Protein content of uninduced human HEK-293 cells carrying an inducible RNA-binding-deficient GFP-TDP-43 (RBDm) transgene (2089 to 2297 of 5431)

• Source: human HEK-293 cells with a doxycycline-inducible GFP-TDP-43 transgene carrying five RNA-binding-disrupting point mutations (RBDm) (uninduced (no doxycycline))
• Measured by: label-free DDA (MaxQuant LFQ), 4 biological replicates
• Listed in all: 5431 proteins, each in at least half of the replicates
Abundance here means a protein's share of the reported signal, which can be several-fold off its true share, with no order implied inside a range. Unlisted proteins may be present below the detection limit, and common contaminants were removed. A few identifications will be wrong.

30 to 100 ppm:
Symbol,Protein
ABI1,Abl interactor 1
ACADVL,"Very long-chain specific acyl-CoA dehydrogenase, mitochondrial"
ACSL1,Long-chain-fatty-acid--CoA ligase 1
ADPGK,ADP-dependent glucokinase
ADPRS,ADP-ribosylhydrolase ARH3
AK3,"GTP:AMP phosphotransferase AK3, mitochondrial"
AK6,Adenylate kinase isoenzyme 6
ALDH4A1,"Delta-1-pyrroline-5-carboxylate dehydrogenase, mitochondrial"
ALDOC,Fructose-bisphosphate aldolase C
ANAPC5,Anaphase-promoting complex subunit 5
ANAPC7,Anaphase-promoting complex subunit 7
ANKLE2,Ankyrin repeat and LEM domain-containing protein 2
ANXA1,Annexin A1
AP3S1,AP-3 complex subunit sigma-1
APOO,MICOS complex subunit MIC26
ARMC6,Armadillo repeat-containing protein 6
ASPH,Aspartyl/asparaginyl beta-hydroxylase
ATP5MK,"ATP synthase F(0) complex subunit k, mitochondrial"
ATP6V1E1,V-type proton ATPase subunit E 1
ATPAF1,ATP synthase mitochondrial F1 complex assembly factor 1
BAIAP2L1,BAR/IMD domain-containing adapter protein 2-like 1
BCKDHA,"2-oxoisovalerate dehydrogenase subunit alpha, mitochondrial"
BCOR,BCL-6 corepressor
BROX,BRO1 domain-containing protein BROX
BUB1B,Mitotic checkpoint serine/threonine-protein kinase BUB1 beta
CAMK1,Calcium/calmodulin-dependent protein kinase type 1
CCDC71L,Coiled-coil domain-containing protein 71L
CDC16,Cell division cycle protein 16 homolog
CDC40,Pre-mRNA-processing factor 17
CDK5RAP3,CDK5 regulatory subunit-associated protein 3
CDK6,Cyclin-dependent kinase 6
CEP290,Centrosomal protein of 290 kDa
CFAP298,Cilia- and flagella-associated protein 298
CHAF1B,Chromatin assembly factor 1 subunit B
CHCHD2/CHCHD2P9,Coiled-coil-helix-coiled-coil-helix domain-containing protein 2
CHCHD4,Mitochondrial intermembrane space import and assembly protein 40
CHTOP,Chromatin target of PRMT1 protein
CIAO2B,Cytosolic iron-sulfur assembly component 2B
CNN2,Calponin-2
CORO7,Coronin-7
CPT2,"Carnitine O-palmitoyltransferase 2, mitochondrial"
CRABP2,Cellular retinoic acid-binding protein 2
CYCS,Cytochrome c
CYP51A1,Lanosterol 14-alpha demethylase
DCTN4,Dynactin subunit 4
DDX51,ATP-dependent RNA helicase DDX51
DHCR7,7-dehydrocholesterol reductase
DHX37,Probable ATP-dependent RNA helicase DHX37
DHX38,Pre-mRNA-splicing factor ATP-dependent RNA helicase PRP16
DNAJB6,DnaJ homolog subfamily B member 6
DNAJC11,DnaJ homolog subfamily C member 11
DOCK7,Dedicator of cytokinesis protein 7
DUSP3,Dual specificity protein phosphatase 3
EGLN1,Egl nine homolog 1
EIF2B5,Translation initiation factor eIF2B subunit epsilon
ELOA,Elongin-A
EXOC8,Exocyst complex component 8
EXOSC4,Exosome complex component RRP41
EXOSC7,Exosome complex component RRP42
FANCD2,Fanconi anemia group D2 protein
FKBP11,Peptidyl-prolyl cis-trans isomerase FKBP11
FKBP2,Peptidyl-prolyl cis-trans isomerase FKBP2
GABPA,GA-binding protein alpha chain
GALNT2,Polypeptide N-acetylgalactosaminyltransferase 2
GCSH,"Glycine cleavage system H protein, mitochondrial"
GLDC,"Glycine dehydrogenase (decarboxylating), mitochondrial"
GLMN,Glomulin
GLRX5,"Glutaredoxin-related protein 5, mitochondrial"
GLYR1,Cytokine-like nuclear factor N-PAC
GNS,N-acetylglucosamine-6-sulfatase
GOLGA2,Golgin subfamily A member 2
GOLGA5,Golgin subfamily A member 5
GOLIM4,Golgi integral membrane protein 4
GOLPH3,Golgi phosphoprotein 3
GPSM1,G-protein-signaling modulator 1
GSPT2,Eukaryotic peptide chain release factor GTP-binding subunit ERF3B
GSTK1,Glutathione S-transferase kappa 1
GTF3C4,General transcription factor 3C polypeptide 4
GTPBP10,GTP-binding protein 10
H1-0,Histone H1.0
HAGH,"Hydroxyacylglutathione hydrolase, mitochondrial"
HAUS6,HAUS augmin-like complex subunit 6
HGH1,Protein HGH1 homolog
HIBADH,"3-hydroxyisobutyrate dehydrogenase, mitochondrial"
HOOK1,Protein Hook homolog 1
HPF1,Histone PARylation factor 1
IBA57,"Iron-sulfur cluster assembly factor IBA57, mitochondrial"
ILKAP,Integrin-linked kinase-associated serine/threonine phosphatase 2C
IMPA1,Inositol monophosphatase 1
INCENP,Inner centromere protein
INF2,Inverted formin-2
INTS8,Integrator complex subunit 8
IPO9,Importin-9
JMJD6,Bifunctional arginine demethylase and lysyl-hydroxylase JMJD6
KIF20A,Kinesin-like protein KIF20A
KIF20B,Kinesin-like protein KIF20B
KIFC1,Kinesin-like protein KIFC1
KNSTRN,Small kinetochore-associated protein
KYAT3,Kynurenine--oxoglutarate transaminase 3
LANCL1,Glutathione S-transferase LANCL1
LCLAT1,Lysocardiolipin acyltransferase 1
LEO1,RNA polymerase-associated protein LEO1
LLGL1,Lethal(2) giant larvae protein homolog 1
LTN1,E3 ubiquitin-protein ligase listerin
LYN,Tyrosine-protein kinase Lyn
LYRM7,Complex III assembly factor LYRM7
MAD1L1,Mitotic spindle assembly checkpoint protein MAD1
MAK16,Protein MAK16 homolog
MAP1LC3B/MAP1LC3B2/MAP1LC3A,Microtubule-associated protein 1 light chain 3 beta
MBD3,Methyl-CpG-binding domain protein 3
METTL2B,tRNA N(3)-cytidine methyltransferase METTL2B
MOGS,Mannosyl-oligosaccharide glucosidase
MRPL43,Large ribosomal subunit protein mL43
MRPL47,Large ribosomal subunit protein uL29m
MRPS10,Small ribosomal subunit protein uS10m
MRPS15,Small ribosomal subunit protein uS15m
MRPS17,Small ribosomal subunit protein uS17m
MRPS30,Large ribosomal subunit protein mL65
MRPS9,Small ribosomal subunit protein uS9m
MSI2,RNA-binding protein Musashi homolog 2
MTOR,Serine/threonine-protein kinase mTOR
MYEF2,Myelin expression factor 2
MYH14,Myosin-14
NBN,Nibrin
NDUFS4,"NADH dehydrogenase [ubiquinone] iron-sulfur protein 4, mitochondrial"
NELFA,Negative elongation factor A
NOSIP,Nitric oxide synthase-interacting protein
NSA2,Ribosome biogenesis protein NSA2 homolog
NTPCR,Cancer-related nucleoside-triphosphatase
NUP88,Nuclear pore complex protein Nup88
NUSAP1,Nucleolar and spindle-associated protein 1
ORC2,Origin recognition complex subunit 2
PALS2,Protein PALS2
PAWR,PRKC apoptosis WT1 regulator protein
PAXBP1,PAX3- and PAX7-binding protein 1
PELP1,"Proline-, glutamic acid- and leucine-rich protein 1"
PI4K2A,Phosphatidylinositol 4-kinase type 2-alpha
PIH1D1,PIH1 domain-containing protein 1
PITHD1,PITH domain-containing protein 1
POLR2I,DNA-directed RNA polymerase II subunit RPB9
PPIG,Peptidyl-prolyl cis-trans isomerase G
PPIH,Peptidyl-prolyl cis-trans isomerase H
PPIL3,Peptidyl-prolyl cis-trans isomerase-like 3
PPP1R7,Protein phosphatase 1 regulatory subunit 7
PPWD1,Peptidylprolyl isomerase domain and WD repeat-containing protein 1
PQBP1,Polyglutamine-binding protein 1
PRKAB1,5'-AMP-activated protein kinase subunit beta-1
PRRC2B,Protein PRRC2B
PTGES2,Prostaglandin E synthase 2
RAB9A,Ras-related protein Rab-9A
RAD18,E3 ubiquitin-protein ligase RAD18
RANBP3,Ran-binding protein 3
RAP1GDS1,Rap1 GTPase-GDP dissociation stimulator 1
RAVER1,Ribonucleoprotein PTB-binding 1
RDH11,Retinol dehydrogenase 11
REPS1,RalBP1-associated Eps domain-containing protein 1
RNF126,E3 ubiquitin-protein ligase RNF126
RNGTT,mRNA-capping enzyme
RNMT,mRNA cap guanine-N(7) methyltransferase
RRP8,Ribosomal RNA-processing protein 8
RSF1,Remodeling and spacing factor 1
RTF2,Replication termination factor 2
RTN4,Reticulon-4
RUFY1,RUN and FYVE domain-containing protein 1
SACM1L,Phosphatidylinositol-3-phosphatase SAC1
SALL2,Sal-like protein 2
SEC23A,Protein transport protein Sec23A
SKA3,Spindle and kinetochore-associated protein 3
SLC25A24,Mitochondrial adenyl nucleotide antiporter SLC25A24
SLC27A4,Long-chain fatty acid transport protein 4
SNX27,Sorting nexin-27
SNX5,Sorting nexin-5
SPAG5,Sperm-associated antigen 5
STAMBP,STAM-binding protein
STAT3,Signal transducer and activator of transcription 3
TATDN1,Deoxyribonuclease TATDN1
TBC1D15,TBC1 domain family member 15
TBL2,Transducin beta-like protein 2
THOC5,THO complex subunit 5
TIMM9,Mitochondrial import inner membrane translocase subunit Tim9
TJP2,Tight junction protein 2
TKFC,Triokinase/FMN cyclase
TOPBP1,DNA topoisomerase 2-binding protein 1
TRIP12,E3 ubiquitin-protein ligase TRIP12
TRMT1,tRNA (guanine(26)-N(2))-dimethyltransferase
TRRAP,Transformation/transcription domain-associated protein
TRUB1,Pseudouridylate synthase TRUB1
UBA5,Ubiquitin-like modifier-activating enzyme 5
UBE2G1,Ubiquitin-conjugating enzyme E2 G1
UBE2G2,Ubiquitin-conjugating enzyme E2 G2
UBE2V2,Ubiquitin-conjugating enzyme E2 variant 2
UBL4A,Ubiquitin-like protein 4A
UBL7,Ubiquitin-like protein 7
UBXN1,UBX domain-containing protein 1
UCK2,Uridine-cytidine kinase 2
USP16,Ubiquitin carboxyl-terminal hydrolase 16
USP48,Ubiquitin carboxyl-terminal hydrolase 48
VAMP8,Vesicle-associated membrane protein 8
VIRMA,Protein virilizer homolog
VPS4B,Vacuolar protein sorting-associated protein 4B
WAC,WW domain-containing adapter protein with coiled-coil
WASL,Actin nucleation-promoting factor WASL
WDHD1,WD repeat and HMG-box DNA-binding protein 1
WDR46,WD repeat-containing protein 46
YTHDF3,YTH domain-containing family protein 3
ZC3H18,Zinc finger CCCH domain-containing protein 18
ZMYM2,Zinc finger MYM-type protein 2
ZNF428,Zinc finger protein 428
ZNF711,Zinc finger protein 711